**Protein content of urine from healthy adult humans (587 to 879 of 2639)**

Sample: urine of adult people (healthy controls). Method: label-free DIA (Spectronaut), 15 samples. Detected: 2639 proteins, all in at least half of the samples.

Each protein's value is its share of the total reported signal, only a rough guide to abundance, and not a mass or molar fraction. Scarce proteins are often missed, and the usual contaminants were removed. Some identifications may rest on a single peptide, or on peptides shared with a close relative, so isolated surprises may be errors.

| id | protein name | abundance (ppm) | seen in |
| --- | --- | --- | --- |
| TNC | Tenascin C (Hexabrachion), isoform CRA_a | 150 | 15/15 |
| CTSH | Pro-cathepsin H | 150 | 15/15 |
| TFF2 | Trefoil factor 2 | 150 | 15/15 |
| CTTN | Src substrate cortactin | 150 | 15/15 |
| SLC3A2 | Amino acid transporter heavy chain SLC3A2 | 150 | 15/15 |
| H1-2 | Histone H1.2 | 150 | 13/15 |
| PRDX2 | Peroxiredoxin-2 | 150 | 15/15 |
| A0A5C2G3K7 | IGL c3868_light_IGKV1-33_IGKJ4 | 150 | 15/15 |
| SDF4 | 45 kDa calcium-binding protein | 150 | 15/15 |
| A0A5C2FZM5 | IGL c625_light_IGKV3-11_IGKJ4 | 150 | 15/15 |
| A0A193CHQ9 | 10E8 heavy chain variable region | 150 | 15/15 |
| HBA2 | Alpha globin chain | 150 | 14/15 |
| ADAMTSL4 | ADAMTS-like protein 4 | 150 | 15/15 |
| VTCN1 | V-set domain-containing T-cell activation inhibitor 1 | 150 | 15/15 |
| CTNNA1 | Catenin alpha-1 | 150 | 13/15 |
| A0A5C2GT69 | IG c655_light_IGKV3-20_IGKJ3 | 150 | 15/15 |
| DKFZp686K03196 | IgG heavy chain | 150 | 15/15 |
| A0A5C2G0R1 | IGL c2554_light_IGLV2-23_IGLJ2 | 140 | 15/15 |
| DEFA4 | Defensin alpha 4 | 140 | 15/15 |
| GDF10 | Growth/differentiation factor 10 | 140 | 15/15 |
| A0A5C2GYE9 | IG c1409_light_IGKV3-20_IGKJ2 | 140 | 15/15 |
| A0A5C2G1P2 | IGL c3208_light_IGLV8-61_IGLJ3 | 140 | 15/15 |
| GP2 | Pancreatic secretory granule membrane major glycoprotein GP2 | 140 | 15/15 |
| CHMP5 | Charged multivesicular body protein 5 | 140 | 15/15 |
| ADCY9 | Adenylate cyclase type 9 | 140 | 12/15 |
| NSFL1C | NSFL1 cofactor p47 | 140 | 15/15 |
| CRMP1/DPYSL3 | Dihydropyrimidinase-related protein 1 | 140 | 15/15 |
| A0A5C2G3H6 | IGL c3474_light_IGKV4-1_IGKJ2 | 140 | 15/15 |
| APOF | Apolipoprotein F | 140 | 15/15 |
| ANXA5 | Annexin A5 | 140 | 15/15 |
| PI16 | Peptidase inhibitor 16 | 140 | 15/15 |
| SELENOS | Selenoprotein S | 140 | 15/15 |
| SCGB1A1 | Uteroglobin | 140 | 15/15 |
| A0A5C2GUH7 | IG c1175_light_IGKV3-11_IGKJ1 | 140 | 15/15 |
| TPI1 | Triosephosphate isomerase | 140 | 15/15 |
| FSTL3 | Follistatin-related protein 3 | 140 | 12/15 |
| PFN1 | Profilin-1 | 140 | 15/15 |
| DDT | D-dopachrome decarboxylase | 140 | 15/15 |
| HMGCS1 | Hydroxymethylglutaryl-CoA synthase, cytoplasmic | 140 | 13/15 |
| NCL | Nucleolin | 140 | 15/15 |
| NUCB1 | Nucleobindin-1 | 140 | 15/15 |
| PRELP | Prolargin | 140 | 14/15 |
| A0A5C2GS20 | IG c171_light_IGKV2D-29_IGKJ3 | 140 | 15/15 |
| A0A5C2FW36 | IGL c396_light_IGKV3-15_IGKJ5 | 140 | 15/15 |
| A0A4P8J559 | IgK_IGKV3-11 | 140 | 15/15 |
| ATP6AP1 | V-type proton ATPase subunit S1 | 130 | 15/15 |
| GAS8 | Dynein regulatory complex subunit 4 | 130 | 15/15 |
| ACAN | Aggrecan core protein | 130 | 15/15 |
| SCG2 | Secretogranin-2 | 130 | 15/15 |
| ALDOC | Fructose-bisphosphate aldolase C | 130 | 15/15 |
| PPIB | Peptidyl-prolyl cis-trans isomerase B | 130 | 15/15 |
| TGFBR2 | TGF-beta receptor type-2 | 130 | 15/15 |
| A0A5C2G5Z9 | IGL c4040_light_IGKV3-20_IGKJ2 | 130 | 14/15 |
| ASGR1 | Asialoglycoprotein receptor 1 | 130 | 15/15 |
| A0A5C2GL78 | IG c952_light_IGKV3-11_IGKJ5 | 130 | 15/15 |
| SHISA6 | Protein shisa-6 | 130 | 15/15 |
| SLC24A2 | Sodium/potassium/calcium exchanger 2 | 130 | 15/15 |
| RAMP3 | Receptor activity-modifying protein 3 | 130 | 15/15 |
| CDH6 | Cadherin-6 | 130 | 15/15 |
| A0A5C2FYH6 | IGL c2011_light_IGKV1D-33_IGKJ4 | 130 | 15/15 |
| A2NUT3 | Mu-chain (AA -19 to 142) | 130 | 13/15 |
| BGN | Biglycan | 130 | 15/15 |
| A0A5C2FUI3 | IGL c658_light_IGKV2D-28_IGKJ5 | 130 | 15/15 |
| H4C1 | Histone H4 | 130 | 15/15 |
| RIDA | 2-iminobutanoate/2-iminopropanoate deaminase | 130 | 15/15 |
| P0DOX7 | Immunoglobulin kappa light chain | 130 | 15/15 |
| SERPIND1 | Heparin cofactor 2 | 130 | 15/15 |
| MELTF | Melanotransferrin | 130 | 15/15 |
| EEF1A1/EEF1A1P5 | Elongation factor 1-alpha 1 | 130 | 15/15 |
| VPS4A | Vacuolar protein sorting-associated protein 4A | 130 | 15/15 |
| A0A5C2GWT9 | IG c1687_light_IGKV3-20_IGKJ2 | 130 | 15/15 |
| CD58 | Lymphocyte function-associated antigen 3 | 130 | 15/15 |
| RAB35 | Ras-related protein Rab-35 | 130 | 15/15 |
| IGFBP3 | Insulin-like growth factor-binding protein 3 | 130 | 15/15 |
| FRRS1 | Ferric-chelate reductase 1 | 130 | 15/15 |
| A0A5C2G772 | IGL c3557_light_IGKV1-5_IGKJ1 | 130 | 14/15 |
| A0A5C2G1N6 | IGL c3052_light_IGKV3-20_IGKJ1 | 120 | 15/15 |
| FGFR1 | Fibroblast growth factor receptor 1 | 120 | 15/15 |
| TGOLN2 | Trans-Golgi network integral membrane protein 2 | 120 | 15/15 |
| PRG4 | Proteoglycan 4 | 120 | 15/15 |
| TIMP2 | Metalloproteinase inhibitor 2 | 120 | 15/15 |
| A0A5C2G3M3 | IGL c3762_light_IGKV1-16_IGKJ2 | 120 | 15/15 |
| A0A5C2FY75 | IGL c1842_light_IGKV1D-43_IGKJ1 | 120 | 15/15 |
| ABHD14B | Putative protein-lysine deacylase ABHD14B | 120 | 15/15 |
| CPVL | Probable serine carboxypeptidase CPVL | 120 | 15/15 |
| A0A5C2GKP8 | IGH + IGL c617_light_IGKV1-33_IGKJ4 | 120 | 15/15 |
| A0A5C2GJ23 | IG c428_light_IGKV2-30_IGKJ2 | 120 | 14/15 |
| ANXA11 | Annexin A11 | 120 | 15/15 |
| CALCA | Calcitonin | 120 | 15/15 |
| TADA2B | Transcriptional adapter 2-beta | 120 | 13/15 |
| FLNB | Filamin-B | 120 | 15/15 |
| ABHD14A-ACY1 | N-acyl-aliphatic-L-amino acid amidohydrolase | 120 | 15/15 |
| A0A5C2FXP5 | IGL c17_light_IGKV2D-28_IGKJ4 | 120 | 15/15 |
| A0A5C2G2X1 | IGL c3492_light_IGLV7-43_IGLJ2 | 120 | 15/15 |
| COTL1 | Coactosin-like protein | 120 | 15/15 |
| A0A5C2FV58 | IGL c1380_light_IGKV3-20_IGKJ4 | 120 | 15/15 |
| A0A5C2FWC0 | IGL c1239_light_IGLV2-23_IGLJ1 | 120 | 15/15 |
| GLA | Alpha-galactosidase A | 120 | 15/15 |
| SPINT1 | Kunitz-type protease inhibitor 1 | 120 | 15/15 |
| FAM151A | Protein FAM151A | 120 | 15/15 |
| C3AR1 | C3a anaphylatoxin chemotactic receptor | 120 | 15/15 |
| GPC1 | Glypican-1 | 120 | 15/15 |
| A0A5C2G3T5 | IGL c2605_light_IGLV1-40_IGLJ2 | 120 | 15/15 |
| APOA2 | Apolipoprotein A-II | 120 | 15/15 |
| DNASE2 | Deoxyribonuclease-2-alpha | 120 | 15/15 |
| CFL1 | Cofilin-1 | 120 | 15/15 |
| A0A5C2GCB3 | IGL c223_light_IGKV1-27_IGKJ4 | 120 | 12/15 |
| B3KWB5 | cDNA FLJ42722 fis, clone BRAMY4000277, highly similar to Alpha-1B-glycoprotein | 120 | 15/15 |
| PCSK1N | ProSAAS | 120 | 15/15 |
| PRG2 | Bone marrow proteoglycan | 110 | 15/15 |
| A0A5C2GIL0 | IG c964_light_IGKV3-15_IGKJ3 | 110 | 13/15 |
| CCL25 | C-C motif chemokine 25 | 110 | 14/15 |
| TMBIM1 | Transmembrane BAX inhibitor motif containing 1, isoform CRA_a | 110 | 15/15 |
| OLR1 | Oxidized low-density lipoprotein receptor 1 | 110 | 15/15 |
| COL14A1 | Collagen alpha-1(XIV) chain | 110 | 15/15 |
| SERPINF1 | Pigment epithelium-derived factor | 110 | 15/15 |
| CTSZ | Cathepsin Z | 110 | 15/15 |
| LOX | Protein-lysine 6-oxidase | 110 | 15/15 |
| PHPT1 | 14 kDa phosphohistidine phosphatase | 110 | 15/15 |
| EMCN | Endomucin | 110 | 15/15 |
| H2AC4/H2AC7/H2AC25 | Histone H2A type 1-B/E | 110 | 15/15 |
| A0A5C2GXB2 | IG c1079_light_IGKV3-20_IGKJ2 | 110 | 15/15 |
| NCR3LG1 | Natural cytotoxicity triggering receptor 3 ligand 1 | 110 | 15/15 |
| COX2 | Cytochrome c oxidase subunit 2 | 110 | 15/15 |
| APOC2 | Apolipoprotein C-II | 110 | 15/15 |
| MGAM | Maltase-glucoamylase (Alpha-glucosidase), isoform CRA_a | 110 | 15/15 |
| ACOT4 | Peroxisomal succinyl-coenzyme A thioesterase | 110 | 15/15 |
| MUC20 | Mucin-20 | 110 | 15/15 |
| LMTK2 | Serine/threonine-protein kinase LMTK2 | 110 | 14/15 |
| A0A5C2FZG7 | IGL c1650_light_IGLV2-23_IGLJ3 | 110 | 14/15 |
| A0A5C2G176 | IGL c1227_light_IGKV3-11_IGKJ3 | 110 | 15/15 |
| KIAA0319L | Dyslexia-associated protein KIAA0319-like protein | 110 | 15/15 |
| A0A5C2G725 | IGL c198_light_IGKV1-12_IGKJ2 | 110 | 15/15 |
| PSMB1 | Proteasome subunit beta type-1 | 110 | 14/15 |
| NAGA | Alpha-N-acetylgalactosaminidase | 110 | 15/15 |
| PROM1 | Prominin-1 | 110 | 15/15 |
| CACNA2D1 | Voltage-dependent calcium channel subunit alpha-2/delta-1 | 110 | 15/15 |
| A0A5C2GDV0 | IGH + IGL c280_light_IGKV1D-33_IGKJ4 | 110 | 15/15 |
| OAF | Out at first protein homolog | 110 | 15/15 |
| NCKAP1 | Nck-associated protein 1 | 110 | 11/15 |
| HSP90B1 | Endoplasmin | 110 | 15/15 |
| APOC3 | Apolipoprotein C-III | 110 | 15/15 |
| COL5A2 | Collagen alpha-2(V) chain | 110 | 15/15 |
| C7 | Complement component C7 | 110 | 15/15 |
| A0A5C2G0F0 | IGL c2642_light_IGKV1D-33_IGKJ3 | 110 | 15/15 |
| A0A5C2G7Y5 | IGL c130_light_IGKV1D-33_IGKJ2 | 110 | 15/15 |
| PTPRG | Receptor-type tyrosine-protein phosphatase gamma | 110 | 15/15 |
| H3C1/H3-4/H3C15 | Histone H3.1 | 100 | 15/15 |
| SELENOP | Selenoprotein P | 100 | 15/15 |
| A0A5C2FVK1 | IGL c644_light_IGKV3-20_IGKJ4 | 100 | 12/15 |
| A0A5C2GUG4 | IG c1155_light_IGKV2-30_IGKJ4 | 100 | 13/15 |
| VSIR | V-type immunoglobulin domain-containing suppressor of T-cell activation | 100 | 15/15 |
| A0A5C2G9P8 | IGL c3163_light_IGKV3-11_IGKJ5 | 100 | 15/15 |
| ENPEP | Glutamyl aminopeptidase | 100 | 15/15 |
| A0A5C2GM07 | IG c1213_light_IGKV2D-28_IGKJ2 | 100 | 14/15 |
| URM1 | Ubiquitin-related modifier 1 | 100 | 15/15 |
| A0A5C2G6A7 | IGL c3177_light_IGKV3-15_IGKJ5 | 100 | 15/15 |
| C3 | Complement C3 | 100 | 15/15 |
| A0A5C2GBZ2 | IGH + IGL c168_light_IGKV3-11_IGKJ2 | 100 | 15/15 |
| F5 | Coagulation factor V | 100 | 15/15 |
| WDR11 | WD repeat-containing protein 11 | 100 | 15/15 |
| A0A5C2GI50 | IGH + IGL c425_heavy_IGHV3-48_IGHD4-17_IGHJ4 | 100 | 14/15 |
| PLA2G15 | Lysosomal phospholipase A and acyltransferase | 100 | 15/15 |
| A0A7T0LNI1 | Immunglobulin kappa chain variable region | 100 | 13/15 |
| A0A5C2GXH2 | IG c338_light_IGKV1-5_IGKJ1 | 100 | 10/15 |
| FSTL1 | Follistatin-related protein 1 | 100 | 15/15 |
| FUCA1 | Tissue alpha-L-fucosidase | 100 | 15/15 |
| F2 | Prothrombin | 100 | 15/15 |
| A0A5C2GSM5 | IG c1149_light_IGLV1-40_IGLJ3 | 100 | 14/15 |
| COMT | Catechol O-methyltransferase | 100 | 14/15 |
| A0A7T0LNH6 | Immunglobulin kappa chain variable region | 100 | 15/15 |
| CD200 | OX-2 membrane glycoprotein | 100 | 15/15 |
| EDN3 | Endothelin-3 | 100 | 13/15 |
| A0A5C2G4Y3 | IGL c4199_light_IGKV3-20_IGKJ1 | 100 | 13/15 |
| CD5L | CD5 antigen-like | 100 | 15/15 |
| A0A5C2GWD7 | IG c759_light_IGKV1D-33_IGKJ3 | 100 | 15/15 |
| C1S | Complement C1s subcomponent | 99 | 15/15 |
| PMFBP1 | Polyamine-modulated factor 1-binding protein 1 | 99 | 15/15 |
| A0A5C2GH53 | IG c1337_light_IGKV1D-39_IGKJ1 | 99 | 14/15 |
| JAM3 | Junctional adhesion molecule C | 99 | 15/15 |
| A0A5C2G0D8 | IGL c2639_light_IGKV3-20_IGKJ4 | 99 | 11/15 |
| GRN | Progranulin | 99 | 15/15 |
| CAMP | Cathelicidin antimicrobial peptide | 98 | 15/15 |
| A0A5C2FXX3 | IGL c1494_light_IGKV3-15_IGKJ5 | 98 | 15/15 |
| ANTXR1 | Anthrax toxin receptor 1 | 98 | 15/15 |
| MST1 | Hepatocyte growth factor-like protein | 98 | 15/15 |
| FAM3C | Protein FAM3C | 97 | 15/15 |
| ADAMTS1 | A disintegrin and metalloproteinase with thrombospondin motifs 1 | 97 | 15/15 |
| FCAMR | High affinity immunoglobulin alpha and immunoglobulin mu Fc receptor | 97 | 15/15 |
| CEACAM1 | CEACAM1 protein | 97 | 15/15 |
| ROR2 | Tyrosine-protein kinase transmembrane receptor ROR2 | 97 | 15/15 |
| NBL1 | Neuroblastoma suppressor of tumorigenicity 1 | 97 | 15/15 |
| ENG | Endoglin | 97 | 15/15 |
| A0A5C2GJH6 | IG c913_light_IGKV3-20_IGKJ2 | 96 | 15/15 |
| LYZ | Lysozyme C | 96 | 15/15 |
| JAK1 | Tyrosine-protein kinase | 96 | 15/15 |
| A0A5C2GLY3 | IG c366_heavy_IGHV3-7_IGHD1-26_IGHJ4 | 96 | 15/15 |
| PRH1 | Salivary acidic proline-rich phosphoprotein 1/2 | 96 | 15/15 |
| A0A5C2GN18 | IG c225_light_IGKV2D-29_IGKJ4 | 96 | 15/15 |
| PLTP | Phospholipid transfer protein | 96 | 15/15 |
| NECTIN1 | Nectin-1 | 96 | 15/15 |
| A0A5C2GJL2 | IG c28_light_IGKV3-20_IGKJ3 | 95 | 15/15 |
| ZNF419 | Zinc finger protein 419 | 95 | 14/15 |
| PLS3 | Plastin-3 | 95 | 15/15 |
| CLN5 | Bis(monoacylglycero)phosphate synthase CLN5 | 95 | 15/15 |
| FBLN1 | Fibulin-1 | 95 | 15/15 |
| RBP5 | Retinol-binding protein 5 | 94 | 15/15 |
| AHNAK | Neuroblast differentiation-associated protein AHNAK | 94 | 15/15 |
| NID1 | Nidogen-1 | 94 | 15/15 |
| DDR2 | Discoidin domain-containing receptor 2 | 94 | 15/15 |
| LILRB4 | Leukocyte immunoglobulin-like receptor subfamily B member 4 | 94 | 15/15 |
| APCS | Serum amyloid P-component | 94 | 15/15 |
| PTPRD | Receptor-type tyrosine-protein phosphatase delta | 94 | 15/15 |
| A0A5C2GBY6 | IGL c3863_light_IGKV3-20_IGKJ2 | 94 | 11/15 |
| NEO1 | Neogenin | 94 | 15/15 |
| UQCC4 | Ubiquinol-cytochrome c reductase complex assembly factor 4 | 93 | 15/15 |
| GALE | UDP-glucose 4-epimerase | 93 | 14/15 |
| A0A5C2GIE2 | IG c8_light_IGLV3-27_IGLJ1 | 93 | 15/15 |
| HYAL1 | Hyaluronidase-1 | 93 | 15/15 |
| PRR4 | Proline-rich protein 4 | 92 | 15/15 |
| RHCG | Ammonium transporter Rh type C | 92 | 15/15 |
| C9 | Complement component C9 | 92 | 15/15 |
| SMIM5 | Small integral membrane protein 5 | 92 | 15/15 |
| A0A5C2FZQ2 | IGL c2402_light_IGKV2-28_IGKJ4 | 92 | 14/15 |
| A0A5C2G1T4 | IGL c2416_light_IGKV3-20_IGKJ4 | 92 | 15/15 |
| EFCAB14 | EF-hand calcium-binding domain-containing protein 14 | 92 | 15/15 |
| PLXDC2 | Plexin domain-containing protein 2 | 92 | 15/15 |
| SERPINB1 | Leukocyte elastase inhibitor | 92 | 15/15 |
| SORT1 | Sortilin | 91 | 15/15 |
| SORCS1 | VPS10 domain-containing receptor SorCS1 | 91 | 15/15 |
| ARSF | Arylsulfatase F | 90 | 15/15 |
| S100P | Protein S100-P | 90 | 15/15 |
| A0A5C2G6E2 | IGL c3217_light_IGKV1-9_IGKJ4 | 90 | 15/15 |
| HSPA5 | Endoplasmic reticulum chaperone BiP | 90 | 15/15 |
| FCMR | Immunoglobulin mu Fc receptor | 90 | 14/15 |
| GAPD | Glyceraldehyde-3-phosphate dehydrogenase | 89 | 15/15 |
| SPINT2 | Kunitz-type protease inhibitor 2 | 89 | 15/15 |
| VWF | von Willebrand factor | 88 | 15/15 |
| B4GALT1 | Beta-1,4-galactosyltransferase 1 | 88 | 15/15 |
| A0A5C2G500 | IGL c3630_light_IGLV2-8_IGLJ3 | 88 | 15/15 |
| GINM1 | Glycoprotein integral membrane protein 1 | 88 | 15/15 |
| SERPINI1 | Neuroserpin | 88 | 15/15 |
| A0A5C2G7M0 | IGL c2403_light_IGKV3-20_IGKJ1 | 88 | 13/15 |
| MTHFD1 | C-1-tetrahydrofolate synthase, cytoplasmic | 87 | 11/15 |
| RNF149 | E3 ubiquitin-protein ligase RNF149 | 87 | 15/15 |
| PDGFRA | Platelet-derived growth factor receptor alpha | 87 | 15/15 |
| GALNS | N-acetylgalactosamine-6-sulfatase | 86 | 15/15 |
| CLTB | Clathrin light chain | 86 | 8/15 |
| LAMA4 | Laminin subunit alpha-4 | 86 | 15/15 |
| A0A5C2FWX9 | IGL c1459_light_IGKV1-33_IGKJ3 | 86 | 14/15 |
| AQP1 | Aquaporin-1 | 86 | 15/15 |
| A0A7T0LNI6 | Immunglobulin lambda chain variable region | 85 | 14/15 |
| XPNPEP2 | Xaa-Pro aminopeptidase 2 | 85 | 15/15 |
| A0A5C2GBC3 | IGH + IGL c506_light_IGKV3-20_IGKJ4 | 85 | 14/15 |
| A0A5C2GY79 | IG c598_light_IGKV3-15_IGKJ5 | 85 | 15/15 |
| NHERF1 | Na(+)/H(+) exchange regulatory cofactor NHE-RF1 | 85 | 15/15 |
| LRP10 | Low-density lipoprotein receptor-related protein 10 | 84 | 14/15 |
| A0A5C2GSP8 | IG c1510_heavy_IGHV3-7_IGHD5-12_IGHJ4 | 84 | 15/15 |
| A0A5C2GN25 | IG c6_light_IGLV4-69_IGLJ3 | 84 | 14/15 |
| A0A5C2GA98 | IGH + IGL c116_light_IGKV1-5_IGKJ1 | 84 | 15/15 |
| LGALS3 | Galectin-3 | 84 | 15/15 |
| A0A5C2GQT8 | IG c1190_light_IGKV3-20_IGKJ2 | 83 | 14/15 |
| DCHS1 | Protocadherin-16 | 83 | 15/15 |
| A0A5C2FW10 | IGL c1201_light_IGKV1D-39_IGKJ5 | 83 | 15/15 |
| A2RUA4 | Histone H2A | 83 | 11/15 |
| GDI2 | Rab GDP dissociation inhibitor beta | 83 | 15/15 |
| NRXN3 | Neurexin-3 | 83 | 15/15 |
| PPIC | Peptidyl-prolyl cis-trans isomerase C | 83 | 15/15 |
| A0A5C2G919 | IGL c540_light_IGKV1-5_IGKJ1 | 83 | 14/15 |
| PAPPA2 | Pappalysin-2 | 82 | 15/15 |
| PLBD2 | Putative phospholipase B-like 2 | 82 | 15/15 |
| SPTBN1 | Spectrin beta chain, non-erythrocytic 1 | 81 | 13/15 |
| C16orf89 | UPF0764 protein C16orf89 | 81 | 15/15 |
| A0A5C2FVP0 | IGL c246_light_IGLV3-1_IGLJ2 | 81 | 15/15 |
| MAN2B2 | Epididymis-specific alpha-mannosidase | 81 | 15/15 |
| MANBA | Beta-mannosidase | 81 | 15/15 |
| A0A5C2FX94 | IGL c1234_light_IGKV3-20_IGKJ2 | 80 | 14/15 |
| BROX | BRO1 domain-containing protein BROX | 80 | 15/15 |
| C8B | Complement component C8 beta chain | 80 | 15/15 |
| RNF13 | E3 ubiquitin-protein ligase RNF13 | 80 | 15/15 |
| L1CAM | Neural cell adhesion molecule L1 | 80 | 15/15 |
| A0A5C2GKB5 | IG c928_light_IGKV3-20_IGKJ1 | 80 | 13/15 |
| PDGFRB | Platelet-derived growth factor receptor beta | 80 | 15/15 |
| CNDP2 | Cytosolic non-specific dipeptidase | 80 | 15/15 |
| A0A5C2GM64 | IG c692_light_IGKV4-1_IGKJ1 | 80 | 15/15 |
| A0A5C2G2E1 | IGL c3441_light_IGKV1D-39_IGKJ2 | 80 | 15/15 |
| A0A5C2GR94 | IG c4_light_IGKV3-20_IGKJ3 | 79 | 15/15 |
| GSTA1 | Glutathione S-transferase A1 | 79 | 15/15 |
| A0A5C2GVA5 | IG c1421_light_IGKV1-27_IGKJ4 | 79 | 15/15 |
| A0A5C2GAM8 | IGL c482_light_IGKV3-20_IGKJ4 | 79 | 13/15 |
| BAMBI | BMP and activin membrane-bound inhibitor homolog | 79 | 15/15 |
| FBXW10 | F-box/WD repeat-containing protein 10 | 79 | 13/15 |
| S6BGD6 | IgG L chain | 79 | 15/15 |